## Gly-Pro

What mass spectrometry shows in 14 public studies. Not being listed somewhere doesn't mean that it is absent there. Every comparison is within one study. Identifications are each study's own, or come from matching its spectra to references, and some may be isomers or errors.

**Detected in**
  inflorescence (Arabidopsis thaliana) — 1 study
  leaf (Arabidopsis thaliana) — 1 study
  root (Arabidopsis thaliana) — 1 study
  blood plasma (Bos taurus) — 1 study
  uterine fluid (Bos taurus) — 1 study
  feces (Felis catus) — 1 study
  feces (Homo sapiens) — 1 study
  cerebellum (Homo sapiens) — 1 study
  inferior temporal gyrus (Homo sapiens) — 1 study
  MDA-MB-231 cells (Homo sapiens) — 1 study
  HEK293T cells (Homo sapiens) — 1 study
  juvenile (Metacarcinus magister) — 1 study
  cecal contents (Mus musculus with Bacteroides thetaiotaomicron with Clostridium sporogenes with Escherichia coli) — 1 study
  cecal contents (Mus musculus with Bacteroides thetaiotaomicron with Clostridium sporogenes with Escherichia coli with Clostridioides difficile) — 1 study
  liver (Mus musculus) — 1 study
  cultured cells (Saccharomyces cerevisiae) — 1 study
  feces (microbial community with Canis lupus familiaris) — 1 study

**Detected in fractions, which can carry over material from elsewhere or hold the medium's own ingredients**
  cultured cells, culture medium (Escherichia coli) — 1 study

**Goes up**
  hSPAR overexpression vs empty vector [human MDA-MB-231 breast cancer cells]: 2.5× (n=3)
  hSPAR-C overexpression vs empty vector [human MDA-MB-231 breast cancer cells]: 2.5× (n=3)
  cows with metritis vs matched cows without metritis, on the day of metritis diagnosis [uterine fluid of Holstein dairy cows]: 2× (n=52)

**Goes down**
  compound 25 vs DMSO [magnet-purified trophozoite-stage Plasmodium falciparum 3D7-infected human red blood cells]: 1.8× (n=4)